Title: Pseudomonas putida glpD (Glycerol-3-phosphate dehydrogenase)

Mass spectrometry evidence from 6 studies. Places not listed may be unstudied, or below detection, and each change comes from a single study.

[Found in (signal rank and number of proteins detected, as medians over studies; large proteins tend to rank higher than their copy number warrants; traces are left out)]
cultured cells [rank 1300 of 2600 (4 studies, 600 to 2200)]

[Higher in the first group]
engineered Pseudomonas putida KT2440 strain grown in M9 minimal medium | p-coumarate added to D-alanine and L-malate vs D-alanine and L-malate alone | quantified only in pCA + ala + mal (n=3)
Pseudomonas putida KT2440 engineered strain 2595 | 24 h vs 8 h in deepwell plates | 2× (n=3)

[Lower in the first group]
rhamnolipid-producing Pseudomonas putida JAG1 (KT2440 derivative) cells grown in M9 mineral medium | acetate vs glucose as sole carbon source | 2.2× (n=5)